**Pleurotus ostreatus PLEOSDRAFT_1043258 (Pantoate--beta-alanine ligase)**

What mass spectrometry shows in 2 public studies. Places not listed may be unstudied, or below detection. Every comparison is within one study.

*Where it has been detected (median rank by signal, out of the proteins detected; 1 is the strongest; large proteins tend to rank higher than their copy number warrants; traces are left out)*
cultured cells [#2400 of 3900 (1 study)]

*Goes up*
Pleurotus ostreatus mycelium grown in submerged culture; xylose only vs glucose only as carbon source: 1.7x (n=2)
Pleurotus ostreatus mycelium grown in submerged culture; 30% glucose/70% xylose vs glucose only as carbon source: 1.5x (n=2)